# gatB – Aspartyl/glutamyl-tRNA(Asn/Gln) amidotransferase subunit B in Rhizobium favelukesii

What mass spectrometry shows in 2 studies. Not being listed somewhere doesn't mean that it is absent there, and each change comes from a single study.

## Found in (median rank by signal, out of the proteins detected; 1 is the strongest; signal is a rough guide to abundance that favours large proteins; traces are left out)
- cultured cells; #320 of 3300 (1 study)

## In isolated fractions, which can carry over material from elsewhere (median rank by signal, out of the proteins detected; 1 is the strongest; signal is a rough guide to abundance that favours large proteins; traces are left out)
- cultured cells, cytosol; #180 of 1800 (1 study)
- cultured cells, membranes; #760 of 2800 (1 study)